## LOC100816517 ArsA/GET3 Anion-transporting ATPase-like domain-containing protein, Glycine max

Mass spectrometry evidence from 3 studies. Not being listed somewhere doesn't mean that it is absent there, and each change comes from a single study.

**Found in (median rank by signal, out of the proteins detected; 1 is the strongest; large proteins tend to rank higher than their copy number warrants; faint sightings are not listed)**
- root — rank 2100 of 5500 (1 study)
- alternative protein food — rank 2000 of 4300 (1 study)
- leaf — rank 2800 of 7200 (1 study)